== PC O-16:1_18:2 ==

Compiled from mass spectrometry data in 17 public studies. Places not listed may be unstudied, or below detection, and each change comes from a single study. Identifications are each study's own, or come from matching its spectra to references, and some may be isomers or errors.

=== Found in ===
  blood plasma (Homo sapiens) [2 studies]
  left ventricle (Homo sapiens) [2 studies]
  MIA PaCa-2 cells (Homo sapiens) [2 studies]
  PANC-1 cells (Homo sapiens) [2 studies]
  right ventricle (Ovis aries) [2 studies]
  tongue (Homo sapiens) [1 study]
  A549 cells (Homo sapiens) [1 study]
  A549 cells (Homo sapiens with Rickettsia parkeri) [1 study]
  adrenal gland (Mus musculus) [1 study]
  brown adipose tissue (Mus musculus) [1 study]
  kidney (Mus musculus) [1 study]
  skeletal muscle (Mus musculus) [1 study]
  small intestine (Mus musculus) [1 study]
  lung airways (Mus musculus) [1 study]
  heart (Mus musculus) [1 study]
  brain (Mus musculus) [1 study]
  blood plasma (Rattus norvegicus) [1 study]

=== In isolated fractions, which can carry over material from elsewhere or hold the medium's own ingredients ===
  heart, mitochondria (Mus musculus) [1 study]
  skeletal muscle, mitochondria (Mus musculus) [1 study]

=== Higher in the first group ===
  kidney of 8-10 week old male C57BL/6J mice; Fads2 knockout vs wild type: 1.6x (n=3)
  human Panc1 pancreatic ductal adenocarcinoma cells; gemcitabine-resistant vs control: 2.1x (n=3)

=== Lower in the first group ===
  microdissected lung airways of adult male BALB/c mice; house dust mite sensitization vs saline, filtered air: 1.6x (n=8)
  tongue epithelial tissue of oral cancer patients; oral squamous cell carcinoma vs healthy contralateral tongue tissue: 2.6x (n=10)